**PE 23:4**

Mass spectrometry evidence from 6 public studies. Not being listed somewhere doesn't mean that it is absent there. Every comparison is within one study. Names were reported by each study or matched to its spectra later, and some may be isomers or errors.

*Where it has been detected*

- sciatic nerve (Mus musculus); 2 studies
- blood plasma (Homo sapiens); 1 study
- dorsal root ganglion (Mus musculus); 1 study
- blood plasma (Mus musculus); 1 study
- kidney (Mus musculus); 1 study
- mPDAC1 cells (Mus musculus); 1 study
- pancreatic cancer cells (Mus musculus); 1 study
- blood plasma (Rattus norvegicus); 1 study
- optic tectum (Xenopus laevis); 1 study

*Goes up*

- KrasG12D; Trp53-null mouse pancreatic ductal adenocarcinoma cells (mPDAC1) cultured in TIFM supplemented with 1.149 mM arginine vs KrasG12D; Trp53-null mouse pancreatic ductal adenocarcinoma cells (mPDAC1) cultured in TIFM; arginine supplementation (1.149 mM) vs none, in TIFM with lipid-replete serum: 2x (n=3)